**Os03g0586800 (Lysine--tRNA ligase) in Oryza sativa**

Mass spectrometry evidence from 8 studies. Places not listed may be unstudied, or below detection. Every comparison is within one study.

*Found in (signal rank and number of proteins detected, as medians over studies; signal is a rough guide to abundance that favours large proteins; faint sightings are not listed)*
- leaf | rank 560 of 6200 (5 studies, 360 to 980)
- shoot (Oryza sativa with Rhizoctonia solani) | rank 560 of 4300 (1 study)
- seed | rank 660 of 6000 (1 study)
- shoot | rank 570 of 4300 (1 study)
- seedling | rank 650 of 4200 (1 study)
- anther | rank 540 of 2000 (1 study)
- leaf (Oryza sativa with Magnaporthe oryzae) | rank 710 of 2300 (1 study)

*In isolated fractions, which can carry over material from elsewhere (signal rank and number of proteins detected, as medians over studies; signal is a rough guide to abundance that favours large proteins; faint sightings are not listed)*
- shoot, extracellular vesicles | rank 960 of 3900 (1 study)

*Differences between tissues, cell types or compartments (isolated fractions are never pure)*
- seed vs leaf — Oryza sativa — 1.9x higher (n=3)